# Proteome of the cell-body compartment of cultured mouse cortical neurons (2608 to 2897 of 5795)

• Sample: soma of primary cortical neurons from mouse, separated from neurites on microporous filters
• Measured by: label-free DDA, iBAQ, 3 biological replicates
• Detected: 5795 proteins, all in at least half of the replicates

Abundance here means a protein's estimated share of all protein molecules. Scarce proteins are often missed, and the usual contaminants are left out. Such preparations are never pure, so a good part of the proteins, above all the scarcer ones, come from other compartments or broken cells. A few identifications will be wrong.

rank,symbol,protein name,amount (ppm),detected in,annotated in
2608,Ncam1,Neural cell adhesion molecule 1,36,3/3,
2609,Vma22,Vacuolar ATPase assembly protein VMA22,36,3/3,endosome and lysosome
2610,Pin4,Peptidyl-prolyl cis-trans isomerase NIMA-interacting 4,36,3/3,nucleus and nucleolus
2611,Kbtbd11,Kelch repeat and BTB domain-containing protein 11,36,3/3,
2612,Ndufaf3,NADH dehydrogenase [ubiquinone] 1 alpha subcomplex assembly factor 3,36,3/3,nucleus and mitochondrion
2613,Wdr48,WD repeat-containing protein 48,36,3/3,nucleus and cytoplasm
2614,Fnbp1l,Formin-binding protein 1-like,36,3/3,cytoplasm and cytoskeleton
2615,Uqcc1,Ubiquinol-cytochrome c reductase complex assembly factor 1,36,3/3,mitochondrion and cytoplasmic vesicle
2616,Tomm6,Mitochondrial import receptor subunit TOM6 homolog,36,3/3,mitochondrion
2617,Rabl6,Rab-like protein 6,36,3/3,nucleus and cytoplasm
2618,Fez1,Fasciculation and elongation protein zeta-1,36,3/3,cytoplasm and cytoskeleton
2619,Prpf38a,Pre-mRNA-splicing factor 38A,36,3/3,nucleus
2620,Psmg3,Proteasome assembly chaperone 3,36,3/3,
2621,Cnot7,CCR4-NOT transcription complex subunit 7,36,3/3,nucleus and cytoplasm
2622,Prph,Peripherin,36,3/3,cytoplasm and cytoskeleton
2623,Sart3,"Spliceosome associated factor 3, U4/U6 recycling protein",36,3/3,nucleus and nucleoplasm
2624,Gmpr,GMP reductase 1,36,3/3,
2625,Fam210b,"Protein FAM210B, mitochondrial",35,3/3,mitochondrion
2626,Usp10,Ubiquitin carboxyl-terminal hydrolase 10,35,3/3,cytoplasm and nucleus
2627,Slc23a2,Solute carrier family 23 member 2,35,3/3,cell membrane
2628,Cfap20,Cilia- and flagella-associated protein 20,35,3/3,nucleus and cytoplasm
2629,Inpp5a,Inositol polyphosphate-5-phosphatase A,35,3/3,cell membrane and cell projection
2630,Myg1,MYG1 exonuclease,35,3/3,nucleus and nucleoplasm
2631,Crbn,Protein cereblon,35,3/3,cytoplasm and nucleus
2632,Clvs1,Clavesin-1,35,3/3,Golgi and early endosome membrane
2633,Serpini1,Neuroserpin,35,3/3,secreted and cytoplasmic vesicle
2634,Gys1,"Glycogen [starch] synthase, muscle",35,3/3,
2635,Stambp,STAM-binding protein,35,3/3,nucleus and membrane
2636,Mrpl30,Large ribosomal subunit protein uL30m,35,3/3,mitochondrion
2637,Plcg1,"1-phosphatidylinositol 4,5-bisphosphate phosphodiesterase gamma-1",35,3/3,cell projection and lamellipodium
2638,Vcpip1,Deubiquitinating protein VCPIP1,35,3/3,nucleus and cytoplasm
2639,Csk,Tyrosine-protein kinase CSK,35,3/3,cytoplasm and cell membrane
2640,Rabgap1,Rab GTPase-activating protein 1,35,3/3,cytoplasm and cytosol
2641,Camkk2,Calcium/calmodulin-dependent protein kinase kinase 2,35,3/3,nucleus and cytoplasm
2642,Mrpl19,Large ribosomal subunit protein bL19m,35,3/3,mitochondrion
2643,Isca1,"Iron-sulfur cluster assembly 1 homolog, mitochondrial",35,3/3,mitochondrion
2644,Bles03,UPF0696 protein C11orf68 homolog,35,3/3,
2645,Ptprn2,Receptor-type tyrosine-protein phosphatase N2,35,3/3,cytoplasmic vesicle and secretory vesicle membrane
2646,Spock1,Testican-1,35,3/3,secreted and extracellular space
2647,Eea1,Early endosome antigen 1,35,3/3,cytoplasm and early endosome membrane
2648,Gorasp1,Golgi reassembly-stacking protein 1,35,3/3,Golgi
2649,Psmf1,Proteasome inhibitor PI31 subunit,35,3/3,cytoplasm and endoplasmic reticulum
2650,Pmm2,Phosphomannomutase 2,35,3/3,cytoplasm
2651,Lyrm4,LYR motif-containing protein 4,35,3/3,mitochondrion and nucleus
2652,Rbm12,RNA-binding protein 12,35,3/3,nucleus
2653,Lars2,"Probable leucine--tRNA ligase, mitochondrial",34,3/3,mitochondrion
2654,Pmvk,Phosphomevalonate kinase,34,3/3,cytoplasm and cytosol
2655,Flii,Protein flightless-1 homolog,34,3/3,nucleus and cytoplasm
2656,Fxr2,RNA-binding protein FXR2,34,3/3,cytoplasm and cytoplasmic ribonucleoprotein granule
2657,Tdrkh,Tudor and KH domain-containing protein,34,3/3,cytoplasm and mitochondrion
2658,Prpf31,U4/U6 small nuclear ribonucleoprotein Prp31,34,3/3,nucleus and cajal body
2659,Pla2g15,Lysosomal phospholipase A and acyltransferase,34,3/3,secreted and lysosome
2660,Gng13,Guanine nucleotide-binding protein G(I)/G(S)/G(O) subunit gamma-13,34,3/3,cell membrane
2661,Gan,Gigaxonin,34,3/3,cytoplasm and cytoskeleton
2662,Yif1b,Protein YIF1B,34,3/3,endoplasmic reticulum and Golgi
2663,Pak3,Serine/threonine-protein kinase PAK 3,34,3/3,cytoplasm
2664,Gk,Glycerol kinase,34,3/3,mitochondrion and nucleus
2665,Hk2,Hexokinase-2,34,3/3,mitochondrion and cytoplasm
2666,Mgll,Monoglyceride lipase,34,3/3,cytoplasm and cytosol
2667,Acad8,"Isobutyryl-CoA dehydrogenase, mitochondrial",34,3/3,mitochondrion
2668,Pip4k2c,Phosphatidylinositol 5-phosphate 4-kinase type-2 gamma,34,3/3,endoplasmic reticulum and cytoplasm
2669,Tmem70,"Transmembrane protein 70, mitochondrial",34,3/3,mitochondrion
2670,Mrps34,Small ribosomal subunit protein mS34,34,3/3,mitochondrion
2671,Pclo,Protein piccolo,34,3/3,presynaptic active zone
2672,Tspan14,Tetraspanin-14,34,3/3,cell membrane
2673,Naa35,"N-alpha-acetyltransferase 35, NatC auxiliary subunit",34,3/3,cytoplasm
2674,Srsf6,Serine/arginine-rich splicing factor 6,34,3/3,nucleus
2675,Lpcat4,Lysophospholipid acyltransferase LPCAT4,34,3/3,endoplasmic reticulum
2676,U2af1,Splicing factor U2AF 35 kDa subunit,34,3/3,nucleus
2677,Fbxo3,F-box only protein 3,34,3/3,nucleus
2678,Cryz,Quinone oxidoreductase,34,3/3,cytoplasm
2679,Polr2d,DNA-directed RNA polymerase II subunit RPB4,33,3/3,nucleus
2680,Serpinh1,Serpin H1,33,3/3,endoplasmic reticulum
2681,Fgf13,Fibroblast growth factor 13,33,3/3,cell projection and filopodium
2682,Rdx,Radixin,33,3/3,cell membrane and cytoplasm
2683,Lysmd1,LysM and putative peptidoglycan-binding domain-containing protein 1,33,3/3,
2684,Ccny,Cyclin-Y,33,3/3,cell membrane
2685,Htra2,"Serine protease HTRA2, mitochondrial",33,3/3,mitochondrion
2686,Grm5,Metabotropic glutamate receptor 5,33,3/3,cell membrane
2687,Slc25a17,Peroxisomal membrane protein PMP34,33,3/3,cytoplasm and peroxisome
2688,Slc16a1,Monocarboxylate transporter 1,33,3/3,cell membrane and basolateral cell membrane
2689,Nptx2,Neuronal pentraxin-2,33,3/3,secreted
2690,Isca2,"Iron-sulfur cluster assembly 2 homolog, mitochondrial",33,3/3,mitochondrion
2691,Cnot1,CCR4-NOT transcription complex subunit 1,33,3/3,cytoplasm and p-body
2692,Cherp,Calcium homeostasis endoplasmic reticulum protein,33,3/3,cytoplasm and perinuclear region
2693,Mtmr2,"Phosphatidylinositol-3,5-bisphosphate 3-phosphatase MTMR2",33,3/3,cytoplasm and early endosome membrane
2694,Csrp1,Cysteine and glycine-rich protein 1,33,3/3,nucleus
2695,Spin1,Spindlin-1,33,3/3,nucleus and cytoplasm
2696,Tpp1,Tripeptidyl-peptidase 1,33,3/3,lysosome and melanosome
2697,Nrn1,Neuritin,33,3/3,cell membrane and synapse
2698,Xpo5,Exportin-5,33,3/3,nucleus and cytoplasm
2699,Cdc42se2,CDC42 small effector protein 2,33,2/3,cytoplasm and cytoskeleton
2700,Dlg1,Disks large homolog 1,33,3/3,cell membrane and basolateral cell membrane
2701,Ndufaf7,"Protein arginine methyltransferase NDUFAF7, mitochondrial",33,3/3,mitochondrion
2702,Tmed8,Protein TMED8,33,3/3,
2703,Ppp6r1,Serine/threonine-protein phosphatase 6 regulatory subunit 1,33,3/3,cytoplasm
2704,Syap1,Synapse-associated protein 1,33,3/3,cytoplasm and perinuclear region
2705,Parp1,Poly [ADP-ribose] polymerase 1,33,3/3,chromosome and nucleus
2706,Extl2,Exostosin-like 2,33,3/3,endoplasmic reticulum
2707,Lpl,Lipoprotein lipase,33,3/3,cell membrane and secreted
2708,Plppr1,Phospholipid phosphatase-related protein type 1,33,3/3,cell membrane and cell projection
2709,Txndc15,Thioredoxin domain-containing protein 15,33,3/3,cell projection and cilium membrane
2710,Elovl4,Very long chain fatty acid elongase 4,33,3/3,endoplasmic reticulum
2711,Xpot,Exportin-T,33,3/3,nucleus and cytoplasm
2712,Rab3gap2,Rab3 GTPase-activating protein non-catalytic subunit,33,3/3,cytoplasm and endoplasmic reticulum
2713,Fam114a2,Protein FAM114A2,33,3/3,
2714,Mrps24,Small ribosomal subunit protein uS3m,33,3/3,mitochondrion
2715,Ptprk,Receptor-type tyrosine-protein phosphatase kappa,32,3/3,membrane
2716,Tenm1,Teneurin-1,32,3/3,cell membrane and cytoplasm
2717,Tex264,Testis-expressed protein 264 homolog,32,3/3,endoplasmic reticulum and cytoplasmic vesicle
2718,Gpc4,Glypican-4,32,3/3,cell membrane and secreted
2719,Asphd2,Aspartate beta-hydroxylase domain-containing protein 2,32,3/3,membrane
2720,Ccdc88a,Girdin,32,3/3,cell membrane and cytoplasm
2721,Pdpk1,3-phosphoinositide-dependent protein kinase 1,32,3/3,cytoplasm and nucleus
2722,Fbxo21,F-box only protein 21,32,3/3,
2723,Czib,CXXC motif containing zinc binding protein,32,3/3,
2724,Ptpn23,Tyrosine-protein phosphatase non-receptor type 23,32,3/3,nucleus and cytoplasm
2725,Tapt1,Transmembrane anterior posterior transformation protein 1,32,3/3,cytoplasm and cytoskeleton
2726,Ranbp9,Ran-binding protein 9,32,3/3,cytoplasm and cell membrane
2727,Pdxdc1,Pyridoxal-dependent decarboxylase domain-containing protein 1,32,3/3,
2728,Cd44,CD44 antigen,32,3/3,cell membrane and cell projection
2729,Mrpl1,Large ribosomal subunit protein uL1m,32,3/3,mitochondrion
2730,Nanp,N-acylneuraminate-9-phosphatase,32,3/3,
2731,Penk,Proenkephalin-A,32,3/3,cytoplasmic vesicle and secretory vesicle
2732,Hibch,"3-hydroxyisobutyryl-CoA hydrolase, mitochondrial",32,3/3,mitochondrion
2733,Slc4a8,Electroneutral sodium bicarbonate exchanger 1,32,3/3,cell membrane and apical cell membrane
2734,Eny2,Transcription and mRNA export factor ENY2,32,3/3,nucleus and nucleoplasm
2735,Kcnd2,A-type voltage-gated potassium channel KCND2,32,3/3,cell membrane and cell projection
2736,Ptdss1,Phosphatidylserine synthase 1,32,3/3,endoplasmic reticulum
2737,Gtpbp1,GTP-binding protein 1,32,3/3,cytoplasm
2738,Rap1gap2,Rap1 GTPase-activating protein 2,32,3/3,cytoplasm
2739,Ntmt1,N-terminal Xaa-Pro-Lys N-methyltransferase 1,32,3/3,nucleus
2740,Ssbp2/Ssbp3,Single-stranded DNA-binding protein 2,32,3/3,nucleus
2741,Cybc1,Cytochrome b-245 chaperone 1,32,3/3,endoplasmic reticulum
2742,Cfap36,Cilia- and flagella-associated protein 36,32,3/3,nucleus and cytoplasm
2743,Pex5l,PEX5-related protein,32,3/3,cytoplasm and membrane
2744,Sik3,Serine/threonine-protein kinase SIK3,32,3/3,cytoplasm
2745,Lrrc40,Leucine-rich repeat-containing protein 40,31,3/3,
2746,Stk32c,Serine/threonine-protein kinase 32C,31,3/3,
2747,Celf6,CUGBP Elav-like family member 6,31,3/3,nucleus and cytoplasm
2748,Rptor,Regulatory-associated protein of mTOR,31,3/3,cytoplasm and lysosome
2749,Rabep1,Rab GTPase-binding effector protein 1,31,3/3,cytoplasm and early endosome
2750,Itpka,Inositol-trisphosphate 3-kinase A,31,3/3,cytoplasm and cytoskeleton
2751,Syt7,Synaptotagmin-7,31,3/3,cell membrane and presynaptic cell membrane
2752,Rab3gap1,Rab3 GTPase-activating protein catalytic subunit,31,3/3,cytoplasm and endoplasmic reticulum
2753,Zbtb18,Zinc finger and BTB domain-containing protein 18,31,3/3,nucleus
2754,Pdpr,"Pyruvate dehydrogenase phosphatase regulatory subunit, mitochondrial",31,3/3,mitochondrion
2755,Ttc7b,Tetratricopeptide repeat protein 7B,31,3/3,cytoplasm and cytosol
2756,Pde1a,"Dual specificity calcium/calmodulin-dependent 3',5'-cyclic nucleotide phosphodiesterase 1A",31,3/3,cell projection and cilium
2757,Hecw2,E3 ubiquitin-protein ligase HECW2,31,3/3,cytoplasm and cytoskeleton
2758,Ctbp2,C-terminal-binding protein 2,31,3/3,nucleus and synapse
2759,Shc3,SHC-transforming protein 3,31,3/3,
2760,Arhgef11,Rho guanine nucleotide exchange factor 11,31,3/3,
2761,Pgbd5,PiggyBac transposable element-derived protein 5,31,3/3,nucleus
2762,Map2k6,Dual specificity mitogen-activated protein kinase kinase 6,31,3/3,nucleus and cytoplasm
2763,Mrps31,Small ribosomal subunit protein mS31,31,3/3,mitochondrion
2764,Hcfc1,Host cell factor 1,31,3/3,nucleus and cytoplasm
2765,Plec,Plectin,31,3/3,cytoplasm and cytoskeleton
2766,Cox20,"Cytochrome c oxidase assembly protein COX20, mitochondrial",31,3/3,mitochondrion
2767,Commd1,COMM domain-containing protein 1,31,3/3,nucleus and cytoplasm
2768,Slc9a6,Sodium/hydrogen exchanger 6,31,3/3,endosome membrane and recycling endosome membrane
2769,Fam234b,Protein FAM234B,31,3/3,membrane and Golgi
2770,Pigk,GPI-anchor transamidase,31,3/3,endoplasmic reticulum
2771,Igbp1,Immunoglobulin-binding protein 1,31,3/3,cytoplasm
2772,Epn2,Epsin-2,31,3/3,cytoplasm
2773,Noct,Nocturnin,31,3/3,cytoplasm and nucleus
2774,Oscp1,Protein OSCP1,31,3/3,basal cell membrane
2775,Pcbp4,Poly(rC)-binding protein 4,31,3/3,cytoplasm
2776,Taf15,"TAF15 RNA polymerase II, TATA box binding protein (TBP)-associated factor",31,3/3,
2777,Crtc1,CREB-regulated transcription coactivator 1,31,3/3,cytoplasm and nucleus
2778,Gopc,Golgi-associated PDZ and coiled-coil motif-containing protein,31,3/3,cytoplasm and Golgi
2779,Atg4b,Cysteine protease ATG4B,31,3/3,cytoplasm and cytosol
2780,Iba57,"Iron-sulfur cluster assembly factor IBA57, mitochondrial",31,3/3,mitochondrion
2781,Scpep1,Retinoid-inducible serine carboxypeptidase,31,3/3,secreted
2782,Sars2,"Serine--tRNA ligase, mitochondrial",31,3/3,mitochondrion
2783,Polb,DNA polymerase beta,31,3/3,nucleus and cytoplasm
2784,Gna13,Guanine nucleotide-binding protein subunit alpha-13,30,3/3,membrane and melanosome
2785,Clcn3,H(+)/Cl(-) exchange transporter 3,30,3/3,cytoplasmic vesicle and secretory vesicle membrane
2786,Wfs1,Wolframin,30,3/3,endoplasmic reticulum and cytoplasmic vesicle
2787,Grhpr,Glyoxylate reductase/hydroxypyruvate reductase,30,3/3,
2788,Hebp1,Heme-binding protein 1,30,3/3,cytoplasm
2789,Ube2g1,Ubiquitin-conjugating enzyme E2 G1,30,3/3,
2790,Dr1,Protein Dr1,30,3/3,nucleus
2791,Lbh,Protein LBH,30,3/3,nucleus and cytoplasm
2792,Ahcyl2,Putative adenosylhomocysteinase 3,30,3/3,cytoplasm and microsome
2793,Bcs1l,Mitochondrial chaperone BCS1,30,3/3,mitochondrion
2794,Poldip2,Polymerase delta-interacting protein 2,30,3/3,mitochondrion and nucleus
2795,Far1,Fatty acyl-CoA reductase 1,30,3/3,peroxisome
2796,Slc25a16,Solute carrier family 25 member 16,30,3/3,mitochondrion
2797,Tmem47,Transmembrane protein 47,30,3/3,membrane and cell junction
2798,Septin8,Septin-8,30,3/3,cytoplasm and cytoskeleton
2799,Bcat2,"Branched-chain-amino-acid aminotransferase, mitochondrial",30,3/3,mitochondrion
2800,Trafd1,TRAF-type zinc finger domain-containing protein 1,30,3/3,
2801,Arl2bp,ADP-ribosylation factor-like protein 2-binding protein,30,3/3,cytoplasm and mitochondrion
2802,Dock7,Dedicator of cytokinesis protein 7,30,3/3,cell projection and axon
2803,Rabac1,Prenylated Rab acceptor protein 1,30,3/3,cell membrane and cytoplasm
2804,Pcyt1b,Choline-phosphate cytidylyltransferase B,30,3/3,endoplasmic reticulum and cytoplasm
2805,Ubash3b,Ubiquitin-associated and SH3 domain-containing protein B,30,3/3,cytoplasm and nucleus
2806,Nebl,LIM zinc-binding domain-containing Nebulette,30,3/3,cytoplasm
2807,Bcl2l1,Bcl-2-like protein 1,30,3/3,mitochondrion and nucleus
2808,Gabra3,Gamma-aminobutyric acid receptor subunit alpha-3,30,3/3,postsynaptic cell membrane and cell membrane
2809,Rnf2,E3 ubiquitin-protein ligase RING2,30,3/3,nucleus and cytoplasm
2810,Shfl,Shiftless antiviral inhibitor of ribosomal frameshifting protein homolog,30,3/3,cytoplasm and nucleus
2811,Rnf141,RING finger protein 141,30,3/3,membrane
2812,Clybl,"Citramalyl-CoA lyase, mitochondrial",30,3/3,mitochondrion
2813,Trappc10,Trafficking protein particle complex subunit 10,30,3/3,Golgi
2814,Pkn1,Serine/threonine-protein kinase N1,30,3/3,cytoplasm and nucleus
2815,St8sia3,"Alpha-N-acetylneuraminate alpha-2,8-sialyltransferase ST8SIA3",30,3/3,Golgi
2816,Pip4p1,"Type 1 phosphatidylinositol 4,5-bisphosphate 4-phosphatase",30,3/3,late endosome membrane and lysosome
2817,Cpne7,Copine-7,30,3/3,cytoplasm and nucleus
2818,Ptgr3,Prostaglandin reductase-3,30,3/3,peroxisome
2819,Commd5,COMM domain-containing protein 5,30,3/3,nucleus and cytoplasm
2820,Pqbp1,Polyglutamine-binding protein 1,30,3/3,nucleus and cytoplasmic granule
2821,Slc6a6,Sodium- and chloride-dependent taurine transporter,30,3/3,cell membrane
2822,Tmem19,Transmembrane protein 19,29,3/3,membrane
2823,Pcdh9,Protocadherin 9,29,3/3,
2824,Rrbp1,Ribosome-binding protein 1,29,3/3,endoplasmic reticulum
2825,Pakap,PALM2-AKAP2 fusion protein,29,3/3,apical cell membrane
2826,Clstn3,Calsyntenin-3,29,3/3,postsynaptic cell membrane and endoplasmic reticulum
2827,Rab22a,Ras-related protein Rab-22A,29,3/3,endosome membrane and cell membrane
2828,Nt5c3b,7-methylguanosine phosphate-specific 5'-nucleotidase,29,3/3,cytoplasm
2829,Gak,Cyclin-G-associated kinase,29,3/3,cytoplasm and perinuclear region
2830,Dip2b,Disco-interacting protein 2 homolog B,29,3/3,cell projection and dendrite
2831,Pnoc,Prepronociceptin,29,3/3,secreted
2832,Arl4c,ADP-ribosylation factor-like protein 4C,29,3/3,cell projection and filopodium
2833,Hdhd3,Haloacid dehalogenase-like hydrolase domain-containing protein 3,29,3/3,
2834,Hnmt,Histamine N-methyltransferase,29,3/3,cytoplasm
2835,Pym1,Partner of Y14 and mago,29,3/3,cytoplasm and nucleus
2836,Adar,Double-stranded RNA-specific adenosine deaminase,29,3/3,cytoplasm and nucleus
2837,Lgi1,Leucine-rich glioma-inactivated protein 1,29,3/3,secreted and synapse
2838,Itpk1,Inositol-tetrakisphosphate 1-kinase,29,3/3,
2839,Ddx42,ATP-dependent RNA helicase DDX42,29,3/3,cytoplasm and nucleus
2840,Hexb,Beta-hexosaminidase subunit beta,29,3/3,lysosome and cytoplasmic vesicle
2841,Yipf4,Protein YIPF4,29,3/3,Golgi
2842,Nf1,Neurofibromin,29,3/3,nucleus and nucleolus
2843,Zfpl1,Zinc finger protein-like 1,29,3/3,Golgi
2844,Nudt5,ADP-sugar pyrophosphatase,29,3/3,nucleus
2845,Rab39b,Ras-related protein Rab-39B,29,3/3,cell membrane and cytoplasmic vesicle membrane
2846,Oxa1l,Mitochondrial inner membrane protein OXA1L,29,3/3,mitochondrion
2847,Gga3,ADP-ribosylation factor-binding protein GGA3,29,3/3,Golgi and endosome membrane
2848,Ndufaf1,"Complex I intermediate-associated protein 30, mitochondrial",29,3/3,mitochondrion
2849,Rem2,GTP-binding protein REM 2,29,3/3,cell membrane
2850,Sec14l1,SEC14-like protein 1,29,3/3,cytoplasm and Golgi
2851,Sphkap,A-kinase anchor protein SPHKAP,29,3/3,cytoplasm
2852,Micu3,"Calcium uptake protein 3, mitochondrial",29,3/3,mitochondrion
2853,Grk6,G protein-coupled receptor kinase 6,29,3/3,membrane
2854,Amer2,APC membrane recruitment protein 2,29,3/3,cell membrane
2855,Mzt2,Mitotic-spindle organizing protein 2,28,3/3,cytoplasm and cytoskeleton
2856,Cttnbp2,Cortactin-binding protein 2,28,3/3,cytoplasm and cell cortex
2857,Tmem205,Transmembrane protein 205,28,3/3,membrane
2858,Dtx3,Probable E3 ubiquitin-protein ligase DTX3,28,3/3,cytoplasm
2859,Tcp11l1,T-complex protein 11-like protein 1,28,3/3,
2860,Efr3b,Protein EFR3 homolog B,28,3/3,cell membrane and cytoplasm
2861,Pycr1,"Pyrroline-5-carboxylate reductase 1, mitochondrial",28,3/3,mitochondrion
2862,Larp4b,La-related protein 4B,28,3/3,cytoplasm and cytosol
2863,Ccdc22,Coiled-coil domain-containing protein 22,28,3/3,endosome and cytoplasm
2864,Tspyl4,Testis-specific Y-encoded-like protein 4,28,3/3,
2865,Nxf1,Nuclear RNA export factor 1,28,3/3,nucleus and nucleoplasm
2866,Umps,Uridine 5'-monophosphate synthase,28,3/3,
2867,Ehbp1,EH domain-binding protein 1,28,3/3,cytoplasm and membrane
2868,Rmdn1,Regulator of microtubule dynamics protein 1,28,3/3,cytoplasm and cytoskeleton
2869,Maob,Amine oxidase [flavin-containing] B,28,3/3,mitochondrion
2870,Mrpl38,Large ribosomal subunit protein mL38,28,3/3,mitochondrion
2871,Pfas,Phosphoribosylformylglycinamidine synthase,28,3/3,cytoplasm
2872,Pnn,Pinin,28,3/3,nucleus and cell junction
2873,Apba2,Amyloid-beta A4 precursor protein-binding family A member 2,28,3/3,
2874,Akt1,RAC-alpha serine/threonine-protein kinase,28,3/3,cytoplasm and nucleus
2875,Abhd11,sn-1-specific diacylglycerol lipase ABHD11,28,3/3,mitochondrion
2876,Elmo2,Engulfment and cell motility protein 2,28,3/3,cytoplasm and cytosol
2877,Seh1l,Nucleoporin SEH1,28,3/3,chromosome and centromere
2878,Smad4,Mothers against decapentaplegic homolog 4,28,3/3,cytoplasm and nucleus
2879,Wdr54,WD repeat-containing protein 54,28,3/3,vesicle and cytoplasm
2880,Nt5c3a,Cytosolic 5'-nucleotidase 3A,28,3/3,cytoplasm
2881,Sec11c,Signal peptidase complex catalytic subunit SEC11C,28,3/3,endoplasmic reticulum
2882,Efnb1,Ephrin-B1,28,3/3,cell membrane and membrane raft
2883,Tcf25,Ribosome quality control complex subunit TCF25,28,3/3,nucleus and cytoplasm
2884,Ddx46,Probable ATP-dependent RNA helicase DDX46,28,3/3,nucleus and cajal body
2885,Fam210a,Protein FAM210A,28,3/3,membrane and mitochondrion
2886,5031439G07Rik,Uncharacterized protein KIAA0930 homolog,28,3/3,
2887,Pitrm1,"Presequence protease, mitochondrial",28,3/3,mitochondrion
2888,Cebpzos,Protein CEBPZOS,28,3/3,mitochondrion
2889,Vps18,Vacuolar protein sorting-associated protein 18 homolog,28,3/3,late endosome membrane and lysosome
2890,Ptpn9,Tyrosine-protein phosphatase non-receptor type 9,28,3/3,cytoplasm
2891,Smndc1,Survival of motor neuron-related-splicing factor 30,28,3/3,nucleus and cajal body
2892,Thyn1,Thymocyte nuclear protein 1,27,3/3,nucleus
2893,Tmem106b,Transmembrane protein 106B,27,3/3,late endosome membrane and lysosome
2894,Garnl3,GTPase-activating Rap/Ran-GAP domain-like protein 3,27,3/3,
2895,Ephx1,Epoxide hydrolase 1,27,3/3,microsome membrane and endoplasmic reticulum
2896,Sirt5,"NAD-dependent protein deacylase sirtuin-5, mitochondrial",27,3/3,mitochondrion and cytoplasm
2897,Abcf2,ATP-binding cassette sub-family F member 2,27,3/3,